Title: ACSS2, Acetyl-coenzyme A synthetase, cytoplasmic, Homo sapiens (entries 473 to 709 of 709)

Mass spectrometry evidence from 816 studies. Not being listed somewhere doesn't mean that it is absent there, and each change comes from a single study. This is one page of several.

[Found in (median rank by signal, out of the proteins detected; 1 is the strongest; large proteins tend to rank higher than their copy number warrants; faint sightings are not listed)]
• Ramos cells: rank 4100 of 6600 (1 study)
• MM.1S cells: rank 4200 of 7000 (3 studies, 2500 to 4500)
• A2780 cells: rank 4400 of 7300 (3 studies, 1600 to 4800)
• mesangial cells: rank 4200 of 6800 (1 study)
• A549-ACE2 cells (Homo sapiens with Severe acute respiratory syndrome-related coronavirus): rank 3900 of 5700 (1 study)
• vertebra: rank 3900 of 5700 (1 study)
• IMR-90 cells: rank 4500 of 7500 (1 study)
• HEK293T cells: rank 4600 of 7600 (10 studies, middle half 4200 to 4800)
• VL-17A cells: rank 4100 of 6100 (1 study)
• Ewing sarcoma cells: rank 4600 of 7300 (1 study)
• THP-1 macrophages (Homo sapiens with Vaccinia virus): rank 4600 of 7200 (1 study)
• SNU-423 cells: rank 4400 of 6600 (1 study)
• BE(2)-C cells: rank 4700 of 7400 (1 study)
• iPSC-derived cardiac cells: rank 4600 of 6800 (1 study)
• SK-MEL-147 cells: rank 5000 of 8000 (1 study)
• Hep3B2.1-7 cells: rank 4600 of 6600 (1 study)
• JJN-3 cells: rank 5500 of 8400 (1 study)
• Merkel cell carcinoma xenograft tumor (Homo sapiens with Mus musculus): rank 6300 of 11000 (1 study)
• HEK293 Flp-In cells: rank 5600 of 8400 (1 study)
• lymphoma cell lines: rank 5900 of 9100 (1 study)

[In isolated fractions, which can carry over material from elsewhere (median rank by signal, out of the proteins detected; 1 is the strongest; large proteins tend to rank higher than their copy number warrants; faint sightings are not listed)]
• breast adipose tissue, extracellular vesicles: rank 300 of 2300 (1 study)
• blood serum, depleted of abundant proteins: rank 270 of 1200 (1 study)
• BEAS-2B cells, cytoplasm: rank 750 of 3800 (1 study)
• bronchial epithelial cells, mucus: rank 830 of 4000 (1 study)
• nasal epithelial cells, mucus: rank 880 of 4000 (1 study)
• vascular smooth muscle cells, extracellular vesicles: rank 1000 of 3900 (1 study)
• fibroblasts, cytosol: rank 1400 of 6100 (1 study)
• fibroblasts, cytosol (Homo sapiens with Murine respirovirus): rank 1400 of 5900 (1 study)
• K562 cells, NP-40-soluble fraction: rank 1400 of 5400 (1 study)
• Huh7 cells, cytoplasm: rank 1600 of 5700 (1 study)

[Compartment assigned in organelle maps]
• cytosol: NCI-H2009 cells, U2OS cells, HEK293 cells, SGBS adipocytes, SGBS preadipocytes, THP-1 cells, iNeurons, A549 cells

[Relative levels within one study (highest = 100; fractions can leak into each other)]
• SK-BR-3 cells 100, HCC70 cells 93, HCC1937 cells 71, HCC1569 cells 63, down to MCF7 cells 38
• HCC1143 cells 100, HCC1419 cells 91, MDA-MB-157 cells 74, T47D cells 65, down to MCF7 cells 34
• MDA-MB-468 cells 100, SUM185PE cells 68, MDA-MB-231 cells 66, HCC1937 cells 61, down to BT-549 cells 36
• hepatocytes 100, liver sinusoidal endothelial cells 19, Kupffer cells 17, hepatic stellate cells 11
• foreskin fibroblasts 100, induced pluripotent stem cells 67, embryoid bodies 50
• induced pluripotent stem cells 100, RKO cells 73, HT-29 cells 33
• MOLM-13 cells 100, MV4-11 cells 51, PL-21 cells 50, ML-2 cells 50, down to SD-1 cells 6
• SH-4 cells 100, SK-MEL-1 cells 86, SK-MEL-3 cells 73, A375 cells 49, down to RPMI-7951 cells 27
• Kasumi-10 cells 100, COG-LL-394h cells 100, NALM-16 cells 77, HAL-01 cells 69, down to TANOUE cells 13
• COR-L24 cells 100, TT cells 44, KYSE-270 cells 30, SU.86.86 cells 26
• CAL-33 cells 100, SK-N-AS cells 67, HEK293T cells 15, Jurkat cells 7
• adipocytes 100, white adipose tissue 46, stromal vascular fraction 9
• SNU-387 cells 100, Huh7 cells 94, PLC/PRF/5 cells 74, HuH-6 cells 71, down to HLE cells 17
• NCI-H2030 cells 100, A431 cells 61, K562 cells 52, MCF7 cells 25, down to Jurkat cells 6
• Panc 10.05 cells 100, AsPC-1 cells 92, SW1990 cells 65, HPAC cells 63, down to MIA PaCa-2 cells 28
• SNU-387 cells 100, Huh7 cells 95, PLC/PRF/5 cells 74, Huh-6 cells 72, down to HLE cells 17
• OVSAHO cells 100, A2780 cells 71, KURAMOCHI cells 61, CaOV3 cells 56, down to ES-2 cells 29
• fractions of neural stem cells: cytosol 100, whole 80, nucleus 19
• K562 cells 100, NOMO-1 cells 45, MOLM-16 cells 40
• MCF10A cells 100, MDA-MB-231 cells 68, BT-549 cells 1

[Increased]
• human A375 melanoma cells; JNK-IN-8 (5 µM, 24 h) vs untreated: 2.2× (n=3)
• human A375 melanoma cells; gemcitabine plus JNK-IN-8 vs gemcitabine alone: 1.8× (n=3)
• human A431 epidermoid carcinoma cells; gefitinib (48 h) vs untreated, both with BCL6 siRNA: 1.6× (n=3)
• human A549 lung adenocarcinoma cells pre-treated with interferon alpha; RTCB knockout vs non-targeting control, both pre-treated with interferon alpha: 1.5× (n=4)
• adrenal gland tissue from children; adrenocortical tumour vs normal adrenal tissue: 2.6× (n=32)
• human BT474 breast cancer cells; 20 µM E2 vs untreated: 1.7× (n=4)
• human Calu-3 cells; SARS-CoV-2 infection (24 h) vs mock: 1.5× (n=3)
• primary human intrahepatic cholangiocytes grown in culture; 1 µM Compound X (18 h) vs DMSO vehicle: 2.2× (n=3)
• primary human intrahepatic cholangiocytes grown in culture; 3 µM Compound X (18 h) vs DMSO vehicle: 2.4× (n=3)
• differentiated epithelial cells of human colon organoids grown in vitro vs stem cells of human colon organoids grown in vitro; differentiated cells vs stem cells: 3.7× (n=3)
• goblet cells of human colon organoids grown in vitro vs stem cells of human colon organoids grown in vitro; goblet cells vs stem cells: 1.9× (n=3)
• primary human coronary artery endothelial cells cultured for 7 days; 1% O2 vs 20% O2 for 7 days: 1.6× (n=5)
• 10-week cortical organoids differentiated from human induced pluripotent stem cells vs human induced pluripotent stem cells (UCLiOO017-A-1 line); cortical organoids (IDMA medium) vs undifferentiated iPSCs: 2.6× (n=3)
• 10-week cortical organoids differentiated from human induced pluripotent stem cells vs human induced pluripotent stem cells (UCLiOO017-A-1 line); cortical organoids (BrainPhys medium) vs undifferentiated iPSCs: 2.9× (n=3)
• secreted proteins in conditioned medium of cultured human cells; STM METTL3 inhibitor vs DMSO: 1.4× (n=4)
• adipocytes differentiated in culture from stromal vascular fraction cells of human subcutaneous adipose tissue; rosiglitazone vs solvent control: 35× (n=7)
• embryoid bodies differentiated from human HS980 embryonic stem cells vs human HS980 embryonic stem cells; embryoid body differentiation vs undifferentiated stem cells: 1.3× (n=3)
• esophageal biopsies from humans; Barrett's esophagus vs normal esophagus: 1.9× (n=5)
• human EW-7 Ewing sarcoma cells with doxycycline-inducible EWSR1-FLI1 shRNA; doxycycline-induced EWSR1-FLI1 knockdown vs untreated: 1.7× (n=3)
• microdissected parenchymal regions of pancreas from pancreatic ductal adenocarcinoma patients; neoplastic parenchyma vs histologically healthy acinar parenchyma: 2.2× (n=9)
• human HCC827 lung adenocarcinoma cells; gefitinib-resistant HCC827/GR vs parental HCC827: 4.1× (n=3)
• human HCT116 cells with auxin-inducible degron-tagged UPF1; auxin-induced UPF1 depletion (24 h) vs DMSO: 1.9× (n=4)
• human HCT116 colorectal cancer cells; CSC-enriched spheroids in serum-free 3D culture vs adherent parental cells in serum-containing medium: 3.2× (n=3)
• human Flp-In T-REx HEK293 cells inducibly expressing V5-FLAG-tagged GCase or empty vector; E326K GCase overexpression vs empty vector: 1.3× (n=2)
• CD34-positive hematopoietic stem cells from mobilized peripheral blood of healthy donors, expanded in vitro; 14 days on 2D polystyrene vs day 0: 2.1× (n=4)
• CD34-positive hematopoietic stem cells from mobilized peripheral blood of healthy donors, expanded in vitro; 14 days on 3D PDMS scaffolds vs day 0: 2.8× (n=4)
• human HL-60 acute myeloid leukemia cells; venetoclax-azacitidine resistant subline vs parental: 2.8× (n=4)
• human HT29 colorectal cancer cells; PHD2 and GSTP1 double knockout vs control: 1.6× (n=3)
• human Huh7.5 hepatoma cells transduced with lentivirus; Zika virus infection vs mock, in empty-vector control cells: 2.1× (n=4)
• proliferative early-passage human IMR90 lung fibroblasts; serum starvation (0.01% FBS, 1 day) vs complete medium: 9.5× (n=3)
• induced hepatocytes differentiated from human iPSCs in culture vs human induced pluripotent stem cells; induced hepatocytes vs iPSCs, both control: quantified only in iHep control (n=5)
• H9 human embryonic stem cells differentiating into induced neurons by NGN2 induction; day 1 vs day 0 of neuronal differentiation: 1.3× (n=2)
• H9 human embryonic stem cells differentiating into induced neurons by NGN2 induction; day 2 vs day 0 of neuronal differentiation: 2.5× (n=2)
• H9 human embryonic stem cells differentiating into induced neurons by NGN2 induction; day 4 vs day 0 of neuronal differentiation: 2× (n=2)
• H9 human embryonic stem cells differentiating into induced neurons by NGN2 induction; day 6 vs day 0 of neuronal differentiation: 1.7× (n=2); this study has 3 more such comparisons
• human iPSC-derived cells carrying doxycycline-inducible NGN2, cultured feeder-free; day 7 of neuronal induction vs undifferentiated iPSCs: 5× (n=3)
• human iPSC-derived cells carrying doxycycline-inducible NGN2, cultured feeder-free; day 14 of neuronal induction vs undifferentiated iPSCs: 3.8× (n=3)
• human iPSC-derived cardiomyocytes; day 60 vs day 5 of maturation, wild type: 11× (n=3)
• human iPSC-derived cardiomyocytes; day 60 vs day 5 of maturation, cTnC D65A mutant: 9× (n=3)
• human induced pluripotent stem cells differentiated into keratinocytes in culture; day 17 of differentiation vs day 0: 4.8× (n=5)
• human KOLF2.1J iPSCs differentiated into neurons in culture; day 7 of neuronal differentiation vs undifferentiated iPSCs: 1.8× (n=5)
• human KOLF2.1J iPSCs differentiated into neurons in culture; day 10 of neuronal differentiation vs undifferentiated iPSCs: 2.3× (n=5)
• human KOLF2.1J iPSCs differentiated into neurons in culture; day 14 of neuronal differentiation vs undifferentiated iPSCs: 2.3× (n=5)
• human KOLF2.1J iPSCs differentiated into neurons in culture; day 21 of neuronal differentiation vs undifferentiated iPSCs: 3.1× (n=5)
• human KOLF2.1J iPSCs differentiated into neurons in culture; day 28 of neuronal differentiation vs undifferentiated iPSCs: 3.7× (n=5)
• human Ff-I01 iPSCs differentiated into hepatocyte-like cells in 2D culture; day 4 of differentiation vs day 0 iPSCs: 1.9× (n=2)
• human Ff-I01 iPSCs differentiated into hepatocyte-like cells in 2D culture; day 13 of differentiation vs day 0 iPSCs: 1.4× (n=3)
• human Ff-I01 iPSCs differentiated into hepatocyte-like cells in 2D culture; day 21 of differentiation vs day 0 iPSCs: 2.7× (n=3)
• human jejunal enteroids derived from adult stem cells; basal-out suspension culture vs Matrigel culture, both in differentiation medium for 6 days: 1.9× (n=4)
• human K562 cells with SNORD91A gene inactivated; PMA vs untreated, in SNORD91A-inactivated cells: 1.6× (n=4)
• human K562 leukemia cells; CDS2 knockout vs control sgRNA: 2.1× (n=4)
• kidney organoids differentiated from human induced pluripotent stem cells; day 34 vs day 22 of differentiation: 2.4× (n=3)
• immortalized human KM155C25 skeletal muscle satellite cells; differentiation day 3 (72 h) vs proliferating myoblasts (day -1): 1.4× (n=3)
• immortalized human KM155C25 skeletal muscle satellite cells; differentiation day 4 (96 h) vs proliferating myoblasts (day -1): 2× (n=3)
• human LNCaP cells grown in charcoal-stripped serum medium; 10 nM R1881 vs ethanol vehicle: 1.8× (n=3)
• human LUHMES cells differentiated towards neurons in culture; day 15 of differentiation vs day 0, wild type: 5.2× (n=3)
• human MCF7 breast cancer cells; STARD7 shRNA knockdown vs control shRNA: 1.7× (n=3)
• human MCF7 breast cancer cells; long-term estrogen-deprived (LTED) vs parental, both serum-starved and unstimulated: 3.3× (n=3)
• human MCF7 breast cancer cells; long-term estrogen-deprived (LTED) cells in their own estrogen-free medium vs parental cells in normal medium: 2.9× (n=3)
• human MCF7 breast cancer cells; long-term estrogen deprivation vs parental regular medium: 3.6× (n=3)
• human MDA-MB-231 triple-negative breast cancer cells; cisplatin-resistant vs cisplatin-sensitive: 2.3× (n=3)
• human MDA-MB-231 triple-negative breast cancer cells; cisplatin-resistant vs cisplatin-sensitive: 2× (n=3)
• human MDA-MB-231 breast cancer cells; palbociclib (7 days) vs DMSO, in serum-containing medium: 3.9× (n=2)
• human MDA-MB-231 breast cancer cells; palbociclib (7 days) vs DMSO, serum-free medium for the last 24 h: 2.4× (n=3)
• serum-free culture medium of human MDA-MB-231 breast cancer cells; palbociclib (7 days) vs DMSO: 1.7× (n=3)
• human MP41 uveal melanoma cells expressing Cas9 with a doxycycline-inducible CDS2 sgRNA; doxycycline-induced CDS2 knockout vs DMSO vehicle: 1.7× (n=3)
• primary human myotubes differentiated in culture from skeletal muscle myoblasts in serum-free medium; IGF1 supplementation vs none, day 7 of differentiation: 1.7× (n=4)
• primary human myotubes differentiated in culture from skeletal muscle myoblasts in serum-free medium; IGF1 supplementation vs none, day 8 of differentiation: 1.5× (n=4)
• primary human myotubes differentiated in culture from skeletal muscle myoblasts in serum-free medium; IGF1 supplementation vs none, day 9 of differentiation: 1.5× (n=4)
• primary human myotubes differentiated in culture from skeletal muscle myoblasts in serum-free medium; day 10 vs day 1 of differentiation, without IGF1: 2.3× (n=4)
• primary human myotubes differentiated in culture from skeletal muscle myoblasts in serum-free medium; day 10 vs day 1 of differentiation, with IGF1: 3.1× (n=4)
• human NCI-H2030 lung cancer cells; CDS2 knockout vs control sgRNA: 2.1× (n=4)
• human OMM2.5 uveal melanoma cells expressing Cas9 with a doxycycline-inducible CDS2 sgRNA; doxycycline-induced CDS2 knockout vs DMSO vehicle: 1.5× (n=3)
• human PANC-1 pancreatic cancer cells; RMC-7977 (168 h) vs DMSO: 1.9× (n=3)
• human pancreatic ductal adenocarcinoma cells; JWJ-01-306 (5 days) vs DMSO: 2.7× (n=3)
• human pancreatic ductal adenocarcinoma cells; sotorasib plus JWJ-01-306 vs sotorasib alone (5 days): 2.3× (n=3)
• pancreatic cells differentiated in vitro from human embryonic stem cell line HUES8; day 59 duct-like organoids vs day 13 pancreatic progenitors: 2.1× (n=3)
• human PC-3 prostate cancer cells; long-term zinc treatment vs untreated: 1.5× (n=3)
• laser-microdissected cells from formalin-fixed prostate tissue of a patient with signet ring cell carcinoma; signet ring carcinoma cells vs non-cancerous epithelial cells: 4.3× (n=3)
• human RH-1 Ewing sarcoma cells with doxycycline-inducible EWSR1-FLI1 shRNA; doxycycline-induced EWSR1-FLI1 knockdown vs untreated: 1.6× (n=3)
• human RPE1 cells arrested in G1 with palbociclib; palbociclib 6 days vs 2 days: 1.4× (n=3)
• human RPE1 cells arrested in G1 with palbociclib; palbociclib alone (enlarged) vs palbociclib plus Torin1 for 6 days: 1.3× (n=3)
• human SEM B-cell acute lymphoblastic leukemia cells carrying an auxin-inducible degron on CTCF; CTCF degradation by IAA (24 h) vs untreated: 1.4× (n=3)
• human SEM B-cell acute lymphoblastic leukemia cells carrying an auxin-inducible degron on CTCF; CTCF degradation by IAA (48 h) vs untreated: 1.4× (n=3)
• human SH-SY5Y neuroblastoma cells; differentiated vs undifferentiated, wild type: 2.1× (n=3)
• human SH-SY5Y neuroblastoma cells; retinoic acid in 3% FBS for 6 days vs undifferentiated: 2.2× (n=3)
• human SH-SY5Y neuroblastoma cells; retinoic acid then retinoic acid plus TPA in 3% FBS for 6 days vs undifferentiated: 1.9× (n=3)
• full-thickness skin biopsies from leg wounds of healthy older adults; 2 days after wounding vs 1 day after wounding: 1.8× (n=14)
• human SK-MEL-2 melanoma cells; CDS2 knockout vs control sgRNA: 2.7× (n=4)

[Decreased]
• human A375 melanoma cells; riboflavin-deficient vs 1 µM riboflavin medium, 144 h: 1.9× (n=5)
• human A375 melanoma cells; CR-1-31-B (10 nM, 36 h) vs DMSO: 1.8× (n=4)
• human A549-ACE2 cells; tubercidin vs DMSO, SARS-CoV infected: 1.5× (n=4)
• ascending colon biopsies from pediatric patients; ulcerative colitis affected area vs control: 2.6× (n=30)
• ascending colon biopsies from pediatric patients; ulcerative colitis affected area vs non-affected area: 3.9× (n=9)
• primary B cells isolated from human peripheral blood and cultured; EBV infection (2 days) vs uninfected: 1.5× (n=3)
• surgically resected breast tissue from patients with triple-negative breast cancer; triple-negative breast tumor vs matched adjacent non-tumor tissue: 1.7× (n=9)
• differentiated brown adipocytes cultured from human supraclavicular adipose tissue; siRNA vs scrambled control siRNA: 1.9× (n=4)
• human BT-549 breast cancer cells vs human MCF-10A breast epithelial cells; BT-549 triple-negative breast cancer cells vs non-tumorigenic MCF-10A cells: 58× (n=9)
• human neocortex-derived neuroepithelial stem cell cultures; 30 days of differentiation vs undifferentiated stem cells: 1.9× (n=3)
• human neocortex-derived neuroepithelial stem cell cultures; 60 days of differentiation vs undifferentiated stem cells: 2.5× (n=3)
• human neocortex-derived neuroepithelial stem cell cultures; 90 days of differentiation vs undifferentiated stem cells: 2× (n=3)
• human neocortex-derived neuroepithelial stem cell cultures; 120 days of differentiation vs undifferentiated stem cells: 1.8× (n=2)
• embryoid bodies differentiated from human hi12 iPSCs vs human hi12 induced pluripotent stem cells; embryoid bodies vs iPSCs: 1.3× (n=3)
• human HCT116 colorectal cancer cells; BRG1 knockout after 8 months vs early time point: 1.8× (n=2)
• human HL-60 clone 15 cells; sodium butyrate (0.5 mM, 5 days) vs undifferentiated: 2.4× (n=4)
• human HL-60 clone 15 cells; sodium butyrate plus IL-5 (5 days) vs undifferentiated: 2.2× (n=4)
• human HT-1080 cells; NCGC-6782 (1 µM, 24 h) vs DMSO: 2.1× (n=4)
• human iPSC-derived NGN2-induced glial-free excitatory neurons (igNeurons) differentiated from iPSCs; 9 days of differentiation vs undifferentiated iPSCs: 1.7× (n=3)
• human induced pluripotent stem cells 201B7 vs human dermal fibroblasts HDF1388 in culture; iPSC 201B7 vs parental dermal fibroblasts: 2.3× (n=3)
• human K029A melanoma cells; chronic BRAF-inhibitor resistant vs parental, both DMSO-treated: 2.8× (n=3)
• human K562 chronic myeloid leukemia cells and their imatinib-resistant derivative ImR; imatinib-resistant ImR vs parental K562, both drug-free: 1.3× (n=4)
• liver tissue from patients with hepatocellular carcinoma; hepatocellular carcinoma tumor vs adjacent non-tumor tissue: 3.5× (n=124)
• liver tissue of hepatocellular carcinoma patients; hepatocellular carcinoma tumor vs matched adjacent non-tumor tissue: 3.7× (n=8)
• formalin-fixed paraffin-embedded liver tissue from patients with hepatocellular carcinoma; lymphocyte-rich hepatocellular carcinoma vs adjacent normal tissue: 2.5× (n=13)
• immune cell-depleted cell pellets (tumor, hepatocyte and stromal cells) from liver tissue of patients with hepatocellular carcinoma; hepatocellular carcinoma tumor vs adjacent non-tumorous liver: 4× (n=29)
• RIPA-soluble protein fraction of human liver tissue; severe alcohol-related hepatitis vs healthy liver: 3.9× (n=11)
• lung tissue of non-small cell lung cancer patients; lung tumor vs normal tumor-adjacent tissue: 1.7× (n=25)
• early-stage non-small cell lung cancer tumours; squamous cell carcinoma vs adenocarcinoma: 1.3× (n=32)
• early-stage non-small cell lung cancer tumours; large cell neuroendocrine carcinoma vs adenocarcinoma: 1.3× (n=10)
• human MCF-7 breast cancer cells; human plasma-like medium vs conventional DMEM, both in 2D culture: 2.2× (n=4)
• human MDA-MB-231 breast cancer cells; actinomycin D (18 h) vs untreated: 1.6× (n=5)
• human MDA-MB-231 breast cancer cells; CX-5461 (18 h) vs untreated: 1.6× (n=5)
• human MDA-MB-231 breast cancer cells; BMH-21 (18 h) vs untreated: 1.8× (n=5)
• monocyte-derived myeloid cells from healthy human blood donors; CAF-induced MDSC vs immature dendritic cells: 2× (n=3)
• human PaTu-8902 pancreatic cancer cells; 500 nM brequinar (7 days) vs DMSO: 1.4× (n=3)
• in vitro differentiated human SGBS adipocytes; 10 µM TBBPA vs DMSO (8 days): 2.1× (n=4)
• patient-derived SU-DIPGXIII diffuse midline glioma cells; FB23-2 (8 µM, 24 h) vs DMSO: quantified only in DMSO control (n=3)
• human SW620 colorectal adenocarcinoma cells vs human SW480 colorectal adenocarcinoma cells; SW620 vs SW480 cells: 1.3× (n=3)
• human TIG-3 diploid fibroblast lines; c-Myc transformation vs hTERT/SV40 immortalized cells: 1.9× (n=3)
• human U-2 OS osteosarcoma cells; 32 °C vs 37 °C in CPSF6 knockdown cells: 1.7× (n=4)
• visceral abdominal adipose tissue of adults; severe obesity vs non-obese controls: 1.8× (n=16)

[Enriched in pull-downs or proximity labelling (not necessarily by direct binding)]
• streptavidin pull-downs from a human pancreatic cell line (KP4, Suit-2 or h6c7) expressing BirA* constructs; BirA*-KRasG12V pull-down vs BirA* alone, cells on plastic dishes: 2.8× (n=3)
• anti-FLAG pull-downs from human SW480 colon cancer cells; Flag-Tet2CD pull-down vs empty vector pull-down: quantified only in SW480 Tet2CD (n=3, technical repeats)
• anti-FLAG pull-downs from human U87-MG glioblastoma cells stably expressing NCOA7-AS constructs; 3xFLAG-NCOA7-AS pull-down vs control pull-down: 39× (n=3)

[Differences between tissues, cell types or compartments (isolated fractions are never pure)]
• Homo sapiens; primary adipocytes vs stromal vascular fraction: 10× higher (n=7)
• Homo sapiens CD4+ T cells; nucleus vs cytosol, resting cells: 4.5× lower (n=3)
• Homo sapiens CD4+ T cells; membrane/organelle fraction vs cytosol, resting cells: 3.3× lower (n=3)
• cortical brain tissue of healthy adult humans; isolated cerebral vessels vs bulk cortical tissue: 7× lower (n=4)
• Homo sapiens; embryonic stem cells vs foreskin fibroblasts: quantified only in Fibroblasts (n=3)
• Homo sapiens; fibroblasts vs iPSCs: 1.4× higher (n=3)
• Homo sapiens; foreskin fibroblasts vs H9 embryonic stem cells: 1.4× higher (n=3)
• Homo sapiens; foreskin fibroblasts vs HS980 embryonic stem cells: 1.3× higher (n=3)
• Homo sapiens; hepatic stellate cells vs hepatocytes: 9× lower (n=3)
• Homo sapiens; HepG2 cells vs PH5CH hepatocytes: 2.3× higher (n=3)
• Homo sapiens; HT-29 cells vs iPSCs: 3× lower (n=3)
• Homo sapiens; hiPS cells vs HEK293 cells, both carrying inducible KRAB-dCas9: 8.6× higher (n=3)
• Homo sapiens iPSC-derived cortical neurons; neurites vs somata, wild-type ZNF804A: 2.4× higher (n=5)
• Homo sapiens; KURAMOCHI vs OVSAHO cells: 1.6× lower (n=6)
• Homo sapiens; liver sinusoidal endothelial cells vs hepatocytes: 5.3× lower (n=3)
• laser-microdissected formalin-fixed paraffin-embedded lung sections from people with idiopathic pulmonary fibrosis; blood vessels vs alveoli: 2.4× higher (n=3)
• extracellular vesicles from human MDA-MB-231 breast cancer cells; MoVes vs small EVs: 2.3× lower (n=3)
• human neural stem cells; nucleus vs whole cell input: 3.4× lower (n=4)
• human neural stem cells; nucleus vs cytosol: 4.6× lower (n=4)
• Homo sapiens; ductal organoids vs exocrine tissue: 2.8× higher (n=2)
• Homo sapiens; RKO cells vs iPSCs: 1.4× lower (n=3)
• human SW480 colorectal cancer cells; small extracellular vesicles vs cell lysate: quantified only in SW480 sEV (n=3)
• human SW480 colorectal cancer cells; large extracellular vesicles vs cell lysate: quantified only in SW480 lEV (n=3)
• human SW480 colorectal cancer cells; small membrane-bound remnants vs cell lysate: quantified only in SW480 sMB-R (n=3)
• human SW620 colorectal cancer cells; large extracellular vesicles vs cell lysate: quantified only in SW620 lEV (n=3)
• human SW620 colorectal cancer cells; small membrane-bound remnants vs cell lysate: quantified only in SW620 sMB-R (n=3)
• Homo sapiens; fibroblast-like synoviocytes vs mesenchymal stromal cells: 1.5× higher (n=5)
• Homo sapiens; whole adipose tissue vs stromal vascular fraction: 4.7× higher (n=7)

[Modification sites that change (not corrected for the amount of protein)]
• K418 acetylation (Q9NR19): human JJN3 multiple myeloma cells; KANSL2 knockout vs wild type: 1.6× lower (n=4)
• S265 phosphorylation (Q9NR19): differentiated human SGBS adipocytes at day 12; 2 µM rosiglitazone vs solvent control: 17× higher (n=4)
• S265 phosphorylation (Q9NR19): differentiated human SGBS adipocytes at day 12 vs human SGBS preadipocytes; differentiated adipocytes (solvent) vs preadipocytes: 15× higher (n=4)
• S267 phosphorylation (Q9NR19): differentiated human SGBS adipocytes at day 12; 2 µM rosiglitazone vs solvent control: 19× higher (n=4)
• S267 phosphorylation (Q9NR19): differentiated human SGBS adipocytes at day 12 vs human SGBS preadipocytes; differentiated adipocytes (solvent) vs preadipocytes: 16× higher (n=4)
• S28 phosphorylation (Q9NR19): human JMSU1 bladder cancer cells; erdafitinib-resistant vs parental: 5.3× lower (n=3)
• S28 phosphorylation (Q9NR19): differentiated human SGBS adipocytes at day 12; 2 µM rosiglitazone vs solvent control: 47× higher (n=4)
• S30 phosphorylation (Q9NR19): human H1975 lung adenocarcinoma cells; osimertinib-resistant AZR3 vs sensitive parental, both treated with 50 nM osimertinib for 1 h: 2.9× lower (n=3)
• S30 phosphorylation (Q9NR19): human H1975 lung adenocarcinoma cells; osimertinib-resistant AZR4 vs sensitive parental, both treated with 50 nM osimertinib for 1 h: 2.3× lower (n=3)
• S30 phosphorylation (Q9NR19): human MCF7 breast cancer cells; long-term estrogen-deprived (LTED) vs parental, both serum-starved and unstimulated: 3.2× higher (n=3)
• S30 phosphorylation (Q9NR19): human MIA PaCa-2 pancreatic cancer cells; MRTX1257 (24 h) vs DMSO: 1.3× higher (n=4)
• S30 phosphorylation (Q9NR19): human MM.1S multiple myeloma cells; 18 nM carfilzomib (24 h) vs DMSO: 6.4× higher (n=3)
• S30 phosphorylation (Q9NR19): human OVCAR5 ovarian cancer cells; cisplatin for 24 h vs untreated, V5-CT45 cells: 2.1× lower (n=4)
• S30 phosphorylation (Q9NR19): human retinal pigment epithelial cells; okadaic acid vs untreated: 1.3× lower (n=3)
• S30 phosphorylation (Q9NR19): human RPE1 epithelial cells; DYRK1B-SFB overexpression (doxycycline, 36 h) vs DYRK1B control line: 1.9× higher (n=2)
• S30 phosphorylation (Q9NR19): human RPE-1 retinal pigment epithelial cells; DYRK1A(WT)-SFB overexpression vs parental: 1.6× higher (n=4)
• S30 phosphorylation (Q9NR19): human RPE-1 retinal pigment epithelial cells; kinase-dead DYRK1A(K188R)-SFB vs wild-type DYRK1A-SFB overexpression: 1.6× lower (n=4)
• S30 phosphorylation (Q9NR19): differentiated human SGBS adipocytes at day 12; 2 µM rosiglitazone vs solvent control: 12× higher (n=4)
• S30 phosphorylation (Q9NR19): differentiated human SGBS adipocytes at day 12 vs human SGBS preadipocytes; differentiated adipocytes (solvent) vs preadipocytes: 11× higher (n=4)
• S30 phosphorylation (Q9NR19): human WTC11 induced pluripotent stem cells in pluripotency medium; hypertonic shock for 5 min vs untreated control: 3.3× lower (n=4)
• S36 phosphorylation (Q9NR19): differentiated human SGBS adipocytes at day 12; 2 µM rosiglitazone vs solvent control: 12× higher (n=4)
• S36 phosphorylation (Q9NR19): differentiated human SGBS adipocytes at day 12 vs human SGBS preadipocytes; differentiated adipocytes (solvent) vs preadipocytes: 12× higher (n=4)
• T264 phosphorylation (Q9NR19): differentiated human SGBS adipocytes at day 12; 2 µM rosiglitazone vs solvent control: 20× higher (n=4)
• T264 phosphorylation (Q9NR19): differentiated human SGBS adipocytes at day 12 vs human SGBS preadipocytes; differentiated adipocytes (solvent) vs preadipocytes: 20× higher (n=4)